== Gallus gallus TCP11L1 (Uncharacterized protein) [F1NSD6] ==

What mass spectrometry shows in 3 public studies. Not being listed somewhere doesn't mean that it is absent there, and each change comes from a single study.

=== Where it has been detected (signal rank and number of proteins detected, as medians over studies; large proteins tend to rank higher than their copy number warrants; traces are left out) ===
  brain [#2700 of 6300 (1 study)]
  chondrogenic micromass culture [#3000 of 5900 (1 study)]

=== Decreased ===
  day 15 vs day 1 of chondrogenic culture — chondrogenic micromass cultures from chicken embryonic limb bud chondroprogenitor cells — 1.9-fold (n=3)

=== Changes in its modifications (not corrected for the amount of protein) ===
  S49 phosphorylation (F1NSD6): 4 h incubation at 37.8 °C vs diapause — chicken embryos (blastoderm) — 1.7-fold higher (n=3)